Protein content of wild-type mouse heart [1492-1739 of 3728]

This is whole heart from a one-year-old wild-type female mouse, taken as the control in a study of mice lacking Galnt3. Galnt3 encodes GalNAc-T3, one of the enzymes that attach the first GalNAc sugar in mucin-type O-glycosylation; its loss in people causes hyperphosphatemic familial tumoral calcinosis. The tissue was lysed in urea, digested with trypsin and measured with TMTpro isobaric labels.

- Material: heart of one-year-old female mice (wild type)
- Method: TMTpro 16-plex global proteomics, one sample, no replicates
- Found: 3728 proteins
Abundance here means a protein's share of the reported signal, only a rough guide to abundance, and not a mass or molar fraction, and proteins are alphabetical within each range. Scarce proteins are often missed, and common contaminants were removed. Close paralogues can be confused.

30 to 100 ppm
Aacs (Acetoacetyl-CoA synthetase) [Q9D2R0]; Abcf1 (ATP-binding cassette sub-family F member 1) [Q6P542]; Abracl (Costars family protein ABRACL) [Q4KML4]; Acox3 (Peroxisomal acyl-coenzyme A oxidase 3) [Q9EPL9]; Acsl4 (Long-chain-fatty-acid--CoA ligase 4) [Q9QUJ7]; Actr1b (Beta-centractin) [Q8R5C5]; Agk (Acylglycerol kinase, mitochondrial) [Q9ESW4]; Ahsp (Alpha-hemoglobin-stabilizing protein) [Q9CY02]; Aimp2 (Aminoacyl tRNA synthase complex-interacting multifunctional protein 2) [Q8R010]; Akap9 (A-kinase anchor protein 9) [Q70FJ1]; Alcam (CD166 antigen) [Q61490]; Ap1m1 (AP-1 complex subunit mu-1) [P35585]; Apex1 (DNA repair nuclease/redox regulator APEX1) [P28352]; Appl1 (DCC-interacting protein 13-alpha) [Q8K3H0]; Arfgap2 (ADP-ribosylation factor GTPase-activating protein 2) [Q99K28]; Arl1 (ADP-ribosylation factor-like protein 1) [P61211]; Armc1 (Armadillo repeat-containing protein 1) [Q9D7A8]; Armc10 (Armadillo repeat-containing protein 10) [Q9D0L7]; Armt1 (Damage-control phosphatase ARMT1) [A6H630]; Arrb1 (Beta-arrestin-1) [Q8BWG8]; Banf1 (Barrier-to-autointegration factor) [O54962]; Birc6 (Dual E2 ubiquitin-conjugating enzyme/E3 ubiquitin-protein ligase BIRC6) [O88738]; Cacybp (Calcyclin-binding protein) [Q9CXW3]; Cars1 (Cysteine--tRNA ligase, cytoplasmic) [Q9ER72]; Casp3 (Caspase-3) [P70677].
Casp8 (Caspase-8) [O89110]; Cd2ap (CD2-associated protein) [Q9JLQ0]; Cd34 (Hematopoietic progenitor cell antigen CD34) [Q64314]; Cd5l (CD5 antigen-like) [Q9QWK4]; Cd81 (CD81 antigen) [P35762]; Cdc42bpb (Serine/threonine-protein kinase MRCK beta) [Q7TT50]; Cdh1 (Cadherin-1) [P09803]; Cdh5 (Cadherin-5) [P55284]; Cgn (Cingulin) [P59242]; Chmp1b1 (Charged multivesicular body protein 1B1) [Q99LU0]; Chmp5 (Charged multivesicular body protein 5) [Q9D7S9]; Chordc1 (Cysteine and histidine-rich domain-containing protein 1) [Q9D1P4]; Cmpk2 (UMP-CMP kinase 2, mitochondrial) [Q3U5Q7]; Cnot1 (CCR4-NOT transcription complex subunit 1) [Q6ZQ08]; Coa7 (Cytochrome c oxidase assembly factor 7) [Q921H9]; Col18a1 (Collagen alpha-1(XVIII) chain) [P39061]; Col4a1 (Collagen alpha-1(IV) chain) [P02463]; Cops6 (COP9 signalosome complex subunit 6) [O88545]; Cops8 (COP9 signalosome complex subunit 8) [Q8VBV7]; Coq5 (2-methoxy-6-polyprenyl-1,4-benzoquinol methylase, mitochondrial) [Q9CXI0]; Cox6a1 (Cytochrome c oxidase subunit 6A1, mitochondrial) [P43024]; Cpne1 (Copine-1) [Q8C166]; Cpne3 (Copine-3) [Q8BT60]; Crip1 (Cysteine-rich protein 1) [P63254]; Cst3 (Cystatin-C) [P21460].
Ctsa (Lysosomal protective protein) [P16675]; Ctss (Cathepsin S) [O70370]; Cul2 (Cullin-2) [Q9D4H8]; Cyb5b (Cytochrome b5 type B) [Q9CQX2]; Cygb (Cytoglobin) [Q9CX80]; Cyp4b1 (Cytochrome P450 4B1) [Q64462]; Czib (CXXC motif containing zinc binding protein) [Q8BHG2]; Dcakd (Dephospho-CoA kinase domain-containing protein) [Q8BHC4]; Ddc (Aromatic-L-amino-acid decarboxylase) [O88533]; Ddx19a (ATP-dependent RNA helicase DDX19A) [Q61655]; Ddx46 (Probable ATP-dependent RNA helicase DDX46) [Q569Z5]; Dek (Protein DEK) [Q7TNV0]; Dguok (Deoxyguanosine kinase, mitochondrial) [Q9QX60]; Dhrs1 (Dehydrogenase/reductase SDR family member 1) [Q99L04]; Dkc1 (H/ACA ribonucleoprotein complex subunit DKC1) [Q9ESX5]; Dmtn (Dematin) [Q9WV69]; Eif3h (Eukaryotic translation initiation factor 3 subunit H) [Q91WK2]; Eml1 (Echinoderm microtubule-associated protein-like 1) [Q05BC3]; Eps15 (Epidermal growth factor receptor substrate 15) [P42567]; Fadd (FAS-associated death domain protein) [Q61160]; FAM120A (Constitutive coactivator of PPAR-gamma-like protein 1) [Q6A0A9]; Fbln1 (Fibulin-1) [Q08879]; Fdx1 (Adrenodoxin, mitochondrial) [P46656]; Fn3krp (Ketosamine-3-kinase) [Q8K274]; Fnta (Protein farnesyltransferase/geranylgeranyltransferase type-1 subunit alpha) [Q61239].
Fubp1 (Far upstream element-binding protein 1) [Q91WJ8]; Gale (UDP-glucose 4-epimerase) [Q8R059]; Gga1 (ADP-ribosylation factor-binding protein GGA1) [Q8R0H9]; Ggct (Gamma-glutamylcyclotransferase) [Q9D7X8]; Glrx (Glutaredoxin-1) [Q9QUH0]; Gna11 (Guanine nucleotide-binding protein subunit alpha-11) [P21278]; Golga2 (Golgin subfamily A member 2) [Q921M4]; Gsk3b (Glycogen synthase kinase-3 beta) [Q9WV60]; H2az2 (Histone H2A.V) [Q3THW5]; Hcfc1 (Host cell factor 1) [Q61191]; Hdhd5 (Haloacid dehalogenase-like hydrolase domain-containing 5) [Q91WM2]; Hebp1 (Heme-binding protein 1) [Q9R257]; Hectd1 (E3 ubiquitin-protein ligase HECTD1) [Q69ZR2]; Hint3 (Adenosine 5'-monophosphoramidase HINT3) [Q9CPS6]; Hip1r (Huntingtin-interacting protein 1-related protein) [Q9JKY5]; Hnrnpll (Heterogeneous nuclear ribonucleoprotein L-like) [Q921F4]; Hnrnpul1 (Heterogeneous nuclear ribonucleoprotein U-like protein 1) [Q8VDM6]; Hsd11b2 (11-beta-hydroxysteroid dehydrogenase type 2) [P51661]; Htatip2 (Protein HTATIP2) [Q9Z2G9]; Iah1 (Isoamyl acetate-hydrolyzing esterase 1 homolog) [Q9DB29]; Iigp1 (Interferon-inducible GTPase 1) [Q9QZ85]; Il16 (Pro-interleukin-16) [O54824]; Inpp4b (Type II inositol 3,4-bisphosphate 4-phosphatase) [Q6P1Y8]; Ist1 (IST1 homolog) [Q9CX00]; Kif1a (Kinesin-like protein KIF1A) [P33173].
Lama3 (Laminin subunit alpha-3) [Q61789]; Lamp1 (Lysosome-associated membrane glycoprotein 1) [P11438]; Lamtor3 (Ragulator complex protein LAMTOR3) [O88653]; Lancl2 (LanC-like protein 2) [Q9JJK2]; Lars2 (Probable leucine--tRNA ligase, mitochondrial) [Q8VDC0]; Lgals3 (Galectin-3) [P16110]; Limch1 (LIM and calponin homology domains-containing protein 1) [Q3UH68]; Lnpk (Endoplasmic reticulum junction formation protein lunapark) [Q7TQ95]; Lrrc57 (Leucine-rich repeat-containing protein 57) [Q9D1G5]; Lsm12 (Protein LSM12) [Q9D0R8]; Lsm7 (U6 snRNA-associated Sm-like protein LSm7) [Q9CQQ8]; Lyn (Tyrosine-protein kinase Lyn) [P25911]; Lypla1 (Acyl-protein thioesterase 1) [P97823]; Macroh2a2 (Core histone macro-H2A.2) [Q8CCK0]; Manf (Mesencephalic astrocyte-derived neurotrophic factor) [Q9CXI5]; Map2k2 (Dual specificity mitogen-activated protein kinase kinase 2) [Q63932]; Map2k4 (Dual specificity mitogen-activated protein kinase kinase 4) [P47809]; Map7d1 (MAP7 domain-containing protein 1) [A2AJI0]; Mark3 (MAP/microtubule affinity-regulating kinase 3) [Q03141]; Mat2b (Methionine adenosyltransferase 2 subunit beta) [Q99LB6]; Mcam (Cell surface glycoprotein MUC18) [Q8R2Y2]; Me2 (NAD-dependent malic enzyme, mitochondrial) [Q99KE1]; Mfge8 (Lactadherin) [P21956]; Mia3 (Transport and Golgi organization protein 1 homolog) [Q8BI84]; Mogs (Mannosyl-oligosaccharide glucosidase) [Q80UM7].
Mpc1 (Mitochondrial pyruvate carrier 1) [P63030]; Mprip (Myosin phosphatase Rho-interacting protein) [P97434]; Mrpl21 (Large ribosomal subunit protein bL21m) [Q9D1N9]; Mrpl37 (Large ribosomal subunit protein mL37) [Q921S7]; Mrpl39 (Large ribosomal subunit protein mL39) [Q9JKF7]; Mrps28 (Small ribosomal subunit protein bS1m) [Q9CY16]; Mrps30 (Large ribosomal subunit protein mL65) [Q9D0G0]; Mrrf (Ribosome-recycling factor, mitochondrial) [Q9D6S7]; Mtdh (Protein LYRIC) [Q80WJ7]; Mthfd1l (Monofunctional C1-tetrahydrofolate synthase, mitochondrial) [Q3V3R1]; Mtpn (Myotrophin) [P62774]; Mybbp1a (Myb-binding protein 1A) [Q7TPV4]; Myof (Myoferlin) [Q69ZN7]; Naprt (Nicotinate phosphoribosyltransferase) [Q8CC86]; Nccrp1 (F-box only protein 50) [G3X9C2]; Ndufaf2 (NADH dehydrogenase [ubiquinone] 1 alpha subcomplex assembly factor 2) [Q59J78]; Ndufaf7 (Protein arginine methyltransferase NDUFAF7, mitochondrial) [Q9CWG8]; Niban2 (Protein Niban 2) [Q8R1F1]; Nisch (Nischarin) [Q80TM9]; Npc2 (NPC intracellular cholesterol transporter 2) [Q9Z0J0]; Nudt8 (Mitochondrial coenzyme A diphosphatase NUDT8) [Q9CR24]; P01786 (Ig heavy chain V region MOPC 47A); P01843 (Ig lambda-1 chain C region); P06330 (Ig heavy chain V region AC38 205.12); P33monox (Putative monooxygenase p33MONOX) [Q9DBN4].
Pam (Peptidyl-glycine alpha-amidating monooxygenase) [P97467]; Pcp4l1 (Purkinje cell protein 4-like protein 1) [Q6W8Q3]; Pcyox1 (Prenylcysteine oxidase 1) [Q9CQF9]; Pde5a (cGMP-specific 3',5'-cyclic phosphodiesterase) [Q8CG03]; Pdlim2 (PDZ and LIM domain protein 2) [Q8R1G6]; Pds5b (Sister chromatid cohesion protein PDS5 homolog B) [Q4VA53]; Pex19 (Peroxisomal biogenesis factor 19) [Q8VCI5]; Phkb (Phosphorylase b kinase regulatory subunit beta) [Q7TSH2]; Phyhipl (Phytanoyl-CoA hydroxylase-interacting protein-like) [Q8BGT8]; Pkn1 (Serine/threonine-protein kinase N1) [P70268]; Plcb3 (1-phosphatidylinositol 4,5-bisphosphate phosphodiesterase beta-3) [P51432]; Plvap (Plasmalemma vesicle-associated protein) [Q91VC4]; Plxnb2 (Plexin-B2) [B2RXS4]; Pmpcb (Mitochondrial-processing peptidase subunit beta) [Q9CXT8]; Pnpt1 (Polyribonucleotide nucleotidyltransferase 1, mitochondrial) [Q8K1R3]; Pon3 (Serum paraoxonase/lactonase 3) [Q62087]; Ppic (Peptidyl-prolyl cis-trans isomerase C) [P30412]; Ppp1r12c (Protein phosphatase 1 regulatory subunit 12C) [Q3UMT1]; Ppp1r3a (Protein phosphatase 1 regulatory subunit 3A) [Q99MR9]; Ppp2r5c (Serine/threonine-protein phosphatase 2A 56 kDa regulatory subunit gamma isoform) [Q60996]; Ppp6c (Serine/threonine-protein phosphatase 6 catalytic subunit) [Q9CQR6]; Ppt1 (Palmitoyl-protein thioesterase 1) [O88531]; Preb (Guanine nucleotide-exchange factor SEC12) [Q9WUQ2]; Prkab2 (5'-AMP-activated protein kinase subunit beta-2) [Q6PAM0]; Prpf19 (Pre-mRNA-processing factor 19) [Q99KP6].
Prpf40a (Pre-mRNA-processing factor 40 homolog A) [Q9R1C7]; Prps1 (Ribose-phosphate pyrophosphokinase 1) [Q9D7G0]; Prpsap2 (Phosphoribosyl pyrophosphate synthase-associated protein 2) [Q8R574]; Psme2 (Proteasome activator complex subunit 2) [P97372]; Psme3 (Proteasome activator complex subunit 3) [P61290]; Ptgr1 (Prostaglandin reductase 1) [Q91YR9]; Ptpn23 (Tyrosine-protein phosphatase non-receptor type 23) [Q6PB44]; Ptrh2 (Peptidyl-tRNA hydrolase 2, mitochondrial) [Q8R2Y8]; Pts (6-pyruvoyl tetrahydrobiopterin synthase) [Q9R1Z7]; Pxn (Paxillin) [Q8VI36]; Rab27b (Ras-related protein Rab-27B) [Q99P58]; Rbbp9 (Serine hydrolase RBBP9) [O88851]; Rbm25 (RNA-binding protein 25) [B2RY56]; Rdh14 (Retinol dehydrogenase 14) [Q9ERI6]; Relch (RAB11-binding protein RELCH) [Q148V7]; Rexo2 (Oligoribonuclease, mitochondrial) [Q9D8S4]; Rhot2 (Mitochondrial Rho GTPase 2) [Q8JZN7]; Ric8a (Chaperone Ric-8A) [Q3TIR3]; Rmdn3 (Regulator of microtubule dynamics protein 3) [Q3UJU9]; Rpl11 (Large ribosomal subunit protein uL5) [Q9CXW4]; Rpl34 (Large ribosomal subunit protein eL34) [Q9D1R9]; Rpl37 (Large ribosomal subunit protein eL37) [Q9D823]; Rras2 (Ras-related protein R-Ras2) [P62071]; Rtn3 (Reticulon-3) [Q9ES97]; Sars2 (Serine--tRNA ligase, mitochondrial) [Q9JJL8].
Sec61a1 (Protein transport protein Sec61 subunit alpha isoform 1) [P61620]; Sec62 (Translocation protein SEC62) [Q8BU14]; Sepsecs (O-phosphoseryl-tRNA(Sec) selenium transferase) [Q6P6M7]; Serinc3 (Serine incorporator 3) [Q9QZI9]; Sh3glb2 (Endophilin-B2) [Q8R3V5]; Slc12a7 (Solute carrier family 12 member 7) [Q9WVL3]; Slk (STE20-like serine/threonine-protein kinase) [O54988]; Smap2 (Stromal membrane-associated protein 2) [Q7TN29]; Sms (Spermine synthase) [P97355]; Snap47 (Synaptosomal-associated protein 47) [Q8R570]; Snrpa (U1 small nuclear ribonucleoprotein A) [Q62189]; Snrpc (U1 small nuclear ribonucleoprotein C) [Q62241]; Snrpd3 (Small nuclear ribonucleoprotein Sm D3) [P62320]; Sntb2 (Beta-2-syntrophin) [Q61235]; Snx9 (Sorting nexin-9) [Q91VH2]; Spcs2 (Signal peptidase complex subunit 2) [Q9CYN2]; Spryd4 (SPRY domain-containing protein 4) [Q91WK1]; Srrt (Serrate RNA effector molecule homolog) [Q99MR6]; Srsf4 (Serine/arginine-rich splicing factor 4) [Q8VE97]; Srsf6 (Serine/arginine-rich splicing factor 6) [Q3TWW8]; Ssr3 (Translocon-associated protein subunit gamma) [Q9DCF9]; Stat1 (Signal transducer and activator of transcription 1) [P42225]; Stat5a (Signal transducer and activator of transcription 5A) [P42230]; Stim1 (Stromal interaction molecule 1) [P70302]; Stk24 (Serine/threonine-protein kinase 24) [Q99KH8].
Stk39 (STE20/SPS1-related proline-alanine-rich protein kinase) [Q9Z1W9]; Stk4 (Serine/threonine-protein kinase 4) [Q9JI11]; Swap70 (Switch-associated protein 70) [Q6A028]; Taco1 (Translational activator of cytochrome c oxidase 1) [Q8K0Z7]; Tbcb (Tubulin-folding cofactor B) [Q9D1E6]; Tgfb1i1 (Transforming growth factor beta-1-induced transcript 1 protein) [Q62219]; Timm10 (Mitochondrial import inner membrane translocase subunit Tim10) [P62073]; Tmx4 (Thioredoxin-related transmembrane protein 4) [Q8C0L0]; Tnks1bp1 (182 kDa tankyrase-1-binding protein) [P58871]; Tns3 (Tensin-3) [Q5SSZ5]; Tollip (Toll-interacting protein) [Q9QZ06]; Tra2b (Transformer-2 protein homolog beta) [P62996]; Tsnax (Translin-associated protein X) [Q9QZE7]; Txn2 (Thioredoxin, mitochondrial) [P97493]; Ube2k (Ubiquitin-conjugating enzyme E2 K) [P61087]; Ufm1 (Ubiquitin-fold modifier 1) [P61961]; Usp4 (Ubiquitin carboxyl-terminal hydrolase 4) [P35123]; Usp47 (Ubiquitin carboxyl-terminal hydrolase 47) [Q8BY87]; Vamp5 (Vesicle-associated membrane protein 5) [Q9Z2P8]; Vbp1 (Prefoldin subunit 3) [P61759]; Vps45 (Vacuolar protein sorting-associated protein 45) [P97390]; Ybx3 (Y-box-binding protein 3) [Q9JKB3]; Zyx (Zyxin) [Q62523].